**rplB, Large ribosomal subunit protein uL2 in Streptococcus pneumoniae**

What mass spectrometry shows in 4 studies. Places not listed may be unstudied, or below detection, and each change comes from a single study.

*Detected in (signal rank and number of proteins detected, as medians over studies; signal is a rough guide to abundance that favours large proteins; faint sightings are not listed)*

- cultured cells: no. 42 of 1200 (2 studies, 32 to 51)

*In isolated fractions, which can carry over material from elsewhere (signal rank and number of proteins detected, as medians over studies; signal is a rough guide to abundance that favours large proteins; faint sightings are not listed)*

- cultured cells, cell surface: no. 21 of 150 (1 study)
- cultured cells, extracellular vesicles: no. 160 of 660 (1 study)